== Dennd3 – DENN domain containing 3 in Rattus norvegicus [D4A2H4] ==

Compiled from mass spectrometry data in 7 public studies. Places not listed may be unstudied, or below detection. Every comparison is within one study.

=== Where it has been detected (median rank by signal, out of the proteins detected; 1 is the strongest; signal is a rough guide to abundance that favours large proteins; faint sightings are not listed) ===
  kidney	no. 3900 of 7600 (2 studies, 2700 to 5000)
  glomerulus	no. 4000 of 6200 (1 study)
  kidney tubules	no. 4100 of 5900 (1 study)
  NR8383 cells	no. 4100 of 6000 (1 study)
  heart	no. 4600 of 6700 (1 study)
  INS-1E cells	no. 6400 of 10000 (1 study)

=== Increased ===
  hippocampus of 8.5-month-old male rats | NHE6 knockout vs wild type | 1.4x (n=7)

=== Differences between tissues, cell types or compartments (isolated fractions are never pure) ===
  Rattus norvegicus INS-1E cells | cytoplasm vs total lysate | 2x higher (n=3)